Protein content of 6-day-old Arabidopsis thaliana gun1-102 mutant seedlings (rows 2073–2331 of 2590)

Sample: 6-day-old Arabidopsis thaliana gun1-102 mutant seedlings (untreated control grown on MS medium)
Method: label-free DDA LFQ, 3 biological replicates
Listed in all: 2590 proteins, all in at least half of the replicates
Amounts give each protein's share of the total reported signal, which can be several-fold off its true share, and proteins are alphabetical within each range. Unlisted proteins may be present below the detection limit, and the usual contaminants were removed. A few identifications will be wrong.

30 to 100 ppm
Probable small nuclear ribonucleoprotein F (At4g30220); Monothiol glutaredoxin-S12, chloroplastic (GRXS12); Cytochrome b (MT-CYB); Probable plastid-lipid-associated protein 1, chloroplastic (PAP1).

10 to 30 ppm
Acetate/butyrate--CoA ligase AAE7, peroxisomal (AAE7); Protein ACTIVITY OF BC1 COMPLEX KINASE 8, chloroplastic (ABC1K8); ABC transporter B family member 19 (ABCB19); ABC transporter I family member 20 (ABCI20); Acyl-coenzyme A oxidase 2, peroxisomal (ACX2); Maltase (AGLU1); ATPase 3, plasma membrane-type (AHA3); Acetolactate synthase small subunit 2, chloroplastic (AHASS2); Auxin-induced in root cultures protein 12 (AIR12); ALBINO3-like protein 1, chloroplastic (ALB4); Aldehyde dehydrogenase family 3 member I1, chloroplastic (ALDH3I1); AMP deaminase (AMPD); Glucose-1-phosphate adenylyltransferase large subunit 3, chloroplastic (APL3); ATP sulfurylase 4, chloroplastic (APS4); Arginase 1, mitochondrial (ARGAH1); Actin-related protein 4 (ARP4); Anthranilate synthase alpha subunit 1, chloroplastic (ASA1); Probable methyltransferase PMT8 (At1g04430); Ubiquitin-like modifier-activating enzyme 5 (At1g05350); 1-aminocyclopropane-1-carboxylate oxidase homolog 3 (At1g06650/At1g06640); Nardilysin-like (At1g06900); Uncharacterized protein At1g08160 (At1g08160); Adenine nucleotide alpha hydrolases-like superfamily protein (At1g09740); Pyridoxal phosphate homeostasis protein (At1g11930); At1g21080/T22I11_9 (At1g21080); At1g23130/T26J12_10 (At1g23130); At1g24050/T23E23_11 (At1g24050); Tyrosine--tRNA ligase 2, cytoplasmic (At1g28350); At1g55450/T5A14_14 (At1g55450); FAD/NAD(P)-binding oxidoreductase family protein (At1g57770).
Putative WEB family protein At1g65010, chloroplastic (At1g65010); Eukaryotic translation initiation factor 2A (At1g73180); Prolyl endopeptidase (At1g76140); AT1G78150 protein (At1g78150); Expressed protein (At2g05310); Expressed protein (At2g26340); At2g31490 (At2g31490); Haloacid dehalogenase-like hydrolase domain-containing protein At2g33255 (At2g33255); Expressed protein (At2g36835); Signal peptidase complex subunit 2 (At2g39960); Universal stress protein A-like protein (At3g01520); NADPH-dependent aldehyde reductase-like protein, chloroplastic (At3g03980); Probable pectate lyase 8 (At3g07010); AT3g25550/MWL2_17 (At3g25545); UPF0496 protein At3g28270 (At3g28270); Probable pre-mRNA-splicing factor ATP-dependent RNA helicase DEAH2 (At3g62310); NADH dehydrogenase [ubiquinone] iron-sulfur protein 5-B (At3g62790/At2g47690); At4g05400 (At4g05400); Translation initiation factor IF-1, chloroplastic (At4g11175); Berberine bridge enzyme-like 19 (At4g20830); Glycine-rich protein (At4g21620); Thioredoxin-like 2-2, chloroplastic (At4g29670); Alkaline-phosphatase-like family protein (At4g29680); Alkaline-phosphatase-like family protein (At4g29690); GDSL esterase/lipase At4g30140 (At4g30140); ER membrane protein complex subunit 7 homolog (At4g32130); At4g33625 (At4g33625); Costars family protein At4g33640 (At4g33640); Hematological/neurological-like protein (At4g39860); Uncharacterized protein At5g04885 (At5g04885).
ER membrane protein complex subunit 4 (At5g10780); Acyl-CoA N-acyltransferases (NAT) superfamily protein (At5g11340); Translation machinery-associated protein 22 (At5g11900); At5g12410 (At5g12410); Putative 4-hydroxy-4-methyl-2-oxoglutarate aldolase 2 (At5g16450); Anamorsin homolog (At5g18400); L-ascorbate oxidase (At5g21105); Branched-chain-amino-acid aminotransferase-like protein 2 (At5g27410); Mevalonate kinase (At5g27450); AT5g42220/K5J14_2 (At5g42220); At5g45170 (At5g45170); Phosphoglycerate mutase-like protein 1 (At5g64460); Protein TAB2 homolog, chloroplastic (ATAB2); Splicing factor SF3a60 homolog (ATO); NADPH--cytochrome P450 reductase 1 (ATR1); Uncharacterized protein (AXX17_At1g68180); Beta-galactosidase 1 (BGAL1); Serine/threonine-protein kinase BSK1 (BSK1); Serine/threonine-protein kinase BSK7 (BSK7); Probable cinnamyl alcohol dehydrogenase 1 (CAD1); Cycloartenol synthase (CAS1); Cathepsin B-like protease 2 (CATHB2); SNF1-related protein kinase regulatory subunit gamma-1-like (CBSCBS2); CBS domain-containing protein CBSX1, chloroplastic (CBSX1); At2g34560 (CCP1); Cytidine deaminase 1 (CDA1); Class V chitinase (ChiC); ESCRT-related protein CHMP1B (CHMP1B); Protein CHLORORESPIRATORY REDUCTION 6, chloroplastic (CRR6); COP9 signalosome complex subunit 5a (CSN5A).
Cold shock domain-containing protein 3 (CSP3); Kinase family with ARM repeat domain-containing protein (CTEXP); Cullin-1 (CUL1); Peptidyl-prolyl cis-trans isomerase CYP71 (CYP71); Cytochrome P450 71B7 (CYP71B7); Protein decapping 5 (DCP5); DEK domain-containing chromatin-associated protein 2 (DEK2); DEK domain-containing chromatin-associated protein 4 (DEK4); Phosphoglucan phosphatase DSP4, chloroplastic (DSP4); Probable enoyl-CoA hydratase 1, peroxisomal (ECHIA); Leucine--tRNA ligase, chloroplastic/mitochondrial (EMB2369); ER membrane protein complex subunit 8/9 homolog (EMB2731); Clathrin interactor EPSIN 1 (EPSIN1); Clathrin interactor EPSIN 2 (EPSIN2); Protein EARLY-RESPONSIVE TO DEHYDRATION 7, chloroplastic (ERD7); DnaJ protein ERDJ3B (ERDJ3B); Eukaryotic peptide chain release factor subunit 1-1 (ERF1-1); Protein ESSENTIAL FOR POTEXVIRUS ACCUMULATION 1 (EXA1); Anthranilate N-hydroxycinnamoyl/benzoyltransferase-like protein (F11C1_110); Putative ribulose-1,5-bisphosphate carboxylase/oxygenase small subunit N-methyltransferase I (F17A17.1); At1g55160/T7N22.11 (F7A10.9); Berberine bridge enzyme-like 22 (FAD-OXR); Protein FATTY ACID EXPORT 1, chloroplastic (FAX1); Protein FATTY ACID EXPORT 3, chloroplastic (FAX3); Receptor-like protein kinase FERONIA (FER); NAD(P)-binding Rossmann-fold superfamily protein (FLDH); Leucine-rich repeat protein FLOR 1 (FLR1); Flavonol synthase/flavanone 3-hydroxylase (FLS1); Protein FREE1 (FREE1); UDP-glucuronate 4-epimerase 6 (GAE6/GAE5/GAE4).
Glutamyl-tRNA(Gln) amidotransferase subunit C, chloroplastic/mitochondrial (GATC); Epimerase family protein SDR39U1 homolog, chloroplastic (GC1); Golgin candidate 6 (GC6); Glycerophosphodiester phosphodiesterase GDPD5 (GDPD5); GLABRA2 expression modulator (GEM); Heterodimeric geranylgeranyl pyrophosphate synthase small subunit, chloroplastic (GGR); UDP-N-acetylglucosamine diphosphorylase 1 (GLCNAC1PUT1); Glucose-6-phosphate/phosphate translocator 1, chloroplastic (GPT1/GPT2); Glutaredoxin-C1 (GRXC1); Glutathione S-transferase U24 (GSTU24); At1g17100 (HBP1); SOUL heme-binding family protein (HBP5); HISTIDINE TRIAD NUCLEOTIDE-BINDING 2 (HINT); HIPL1 protein (HIPL1); Hypersensitive-induced response protein 2 (HIR2); Hypersensitive-induced response protein 3 (HIR3); Histidinol-phosphate aminotransferase 2, chloroplastic (HISN6B/HISN6A); Protein HEAT INTOLERANT 4 (HIT4); Protein HLB1 (HLB1); Non-canonical heme oxygenase HOZ, chloroplastic (HOZ); Heat shock 70 kDa protein 16 (HSP70-16); Probable acyl-CoA dehydrogenase IBR3 (IBR3); ARM repeat superfamily protein (IMB4); Isopentenyl-diphosphate Delta-isomerase I, chloroplastic (IPP1); RuvB-like helicase (ISE4); Stress-induced protein KIN1 (KIN1); Long chain acyl-CoA synthetase 1 (LACS1); Light-regulated protein 1, chloroplastic (LIR1); Leucine-rich repeat extensin-like protein 5 (LRX5); Sm-like protein LSM3B (LSM3B/LSM3A).
Non-specific lipid-transfer protein 10 (LTP10); At5g61220 (MAF19.16); Methylthioalkylmalate synthase 3, chloroplastic (MAM3); Methionine aminopeptidase 1A (MAP1A); Monodehydroascorbate reductase 4, peroxisomal (MDAR4); Malate dehydrogenase 2, cytoplasmic (MDH2); Methylesterase 2 (MES2); GrpE protein homolog 2, mitochondrial (Mge2); glucose-6-phosphate 1-epimerase (MJB24.14); Mitogen-activated protein kinase kinase 2 (MKK2); ABC transporter A family protein (MNC6.19); Outer membrane OMP85 family protein (MOP10.6); MA3 DOMAIN-CONTAINING TRANSLATION REGULATORY FACTOR 1 (MRF1); MD-2-related lipid recognition domain-containing protein (MRO11.13); Peptide methionine sulfoxide reductase A2 (MRSA2); Superoxide dismutase [Mn] 2, mitochondrial (MSD2); Peptide methionine sulfoxide reductase B1, chloroplastic (MSRB1); Monosaccharide-sensing protein 1 (MSSP1); Nuclear transport factor 2 (NTF2) family protein (MUK11.15); NAD(P)H-quinone oxidoreductase subunit I, chloroplastic (ndhI); NAD(P)H-quinone oxidoreductase subunit U, chloroplastic (ndhU); DUF2996 family protein (NDHV); Cysteine desulfurase 1, chloroplastic (NFS2); DNA-directed RNA polymerase II subunit 2 (NRPB2); Thiohydroximate-O-sulfate sulfur/sulfate-lyase (nitrile-forming) NSP2 (NSP2); OVARIAN TUMOR DOMAIN-containing deubiquitinating enzyme 5 (OTU5); Serine--tRNA ligase, chloroplastic/mitochondrial (OVA7); PYK10-binding protein 2 (PBP2); Defensin-like protein 1 (PDF2.3); Probable manganese-transporting ATPase PDR2 (PDR2).
Prefoldin subunit 5 (PFD5); ATP-dependent 6-phosphofructokinase 1 (PFK1); Proline iminopeptidase (PIP); non-specific serine/threonine protein kinase (PK3); Photosynthetic NDH subunit of lumenal location 3, chloroplastic (PNSL3); Soluble inorganic pyrophosphatase 5 (PPA5/PPA1); PRA1 family protein D (PRA1D); Ribose-phosphate pyrophosphokinase 5, chloroplastic (PRS5); Protein PLASTID TRANSCRIPTIONALLY ACTIVE 10 (PTAC10); PLASTID TRANSCRIPTIONALLY ACTIVE protein 6, chloroplastic (PTAC6); Phosphatidylinositol 3,4,5-trisphosphate 3-phosphatase and protein-tyrosine-phosphatase PTEN2A (PTEN2A); Plant UBX domain-containing protein 10 (PUX10); Abscisic acid receptor PYL1 (PYL1); Nicotinate-nucleotide pyrophosphorylase [carboxylating], chloroplastic (QPT); Quinolinate synthase, chloroplastic (QS); Probable pectin methyltransferase QUA3 (QUA3); Ras-related protein RABA1d (RABA1D); Ras-related protein RABB1b (RABB1B); Ras-related protein RABE1d (RABE1D); Ras-related protein RABF1 (RABF1); Ras-related protein RABG3e (RABG3E); Cysteine protease RD19A (RD19A); Protein RETICULATA-RELATED 3, chloroplastic (RER3); Probable inactive receptor kinase At1g48480 (RKL1); Large ribosomal subunit protein eL20x (RPL18AC); Large ribosomal subunit protein bL33c (rpl33); Large ribosomal subunit protein uL29w (RPL35D); Small ribosomal subunit protein uS17y (RPS11B); Stearoyl-[acyl-carrier-protein] 9-desaturase 5, chloroplastic (S-ACP-DES5); Phosphoinositide phosphatase SAC7 (SAC7).
Importin beta-like SAD2 (SAD2); Secretory carrier-associated membrane protein 3 (SCAMP3); Serine carboxypeptidase-like 35 (SCPL35); Nucleic acid-binding, OB-fold-like protein (SDP); Short-chain dehydrogenase reductase 4 (SDR4); Exocyst complex component SEC8 (SEC8); Cytosolic sulfotransferase 18 (SOT18); Protein SPIRAL1 (SPR1); Serine/threonine-protein kinase SRK2G (SRK2G/SRK2H); Serine/threonine-protein kinase STN8, chloroplastic (STN8); Small ubiquitin-related modifier 2 (SUMO2); Syntaxin-22 (SYP22); Phosphoenolpyruvate carboxylase family protein (T12H20.10); Tetratricopeptide repeat (TPR)-like superfamily protein (T32B20.g); SH3 domain-containing protein (TASH3); Tubulin-folding cofactor A (TFCA); Myrosinase 2 (TGG2); Protein TIC 56, chloroplastic (TIC56); Eukaryotic translation initiation factor 3 subunit D (TIF3D1); Mitochondrial import inner membrane translocase subunit TIM13 (TIM13); Mitochondrial import inner membrane translocase subunit TIM44-2 (TIM44-2); Mitochondrial import inner membrane translocase subunit TIM8 (TIM8); Thylakoid lumenal protein TL20.3, chloroplastic (TL20.3); At5g57460 (TML); Transmembrane 9 superfamily member 2 (TMN2); Serine/threonine-protein phosphatase PP1 isozyme 2 (TOPP2/TOPP5); At2g47960/T9J23.10 (TRAPPC13); Ureidoglycolate hydrolase (UAH); UBP1-associated protein 2C (UBA2C); Ubiquitin-conjugating enzyme E2 27 (UBC27).
Ubiquitin carboxyl-terminal hydrolase 2 (UCH2); UDP-glycosyltransferase 72B1 (UGT72B1); UDP-glycosyltransferase 73B4 (UGT73B4/UGT73B5); UDP-glycosyltransferase 74C1 (UGT74C1); UDP-glycosyltransferase 74E2 (UGT74E2); Urease accessory protein G (UREG); Protein VAC14 homolog (VAC14); Vacuolar protein sorting-associated protein 35A (VPS35A); Vacuolar-sorting receptor 1 (VSR1); Protein WVD2-like 4 (WDL4); Protein WEAK CHLOROPLAST MOVEMENT UNDER BLUE LIGHT 1 (WEB1); Myosin-17 (XI-K); 5'-3' exoribonuclease 3 (XRN3); Probable xyloglucan endotransglucosylase/hydrolase protein 18 (XTH18); At2g23670/F26B6.32 (YCF37).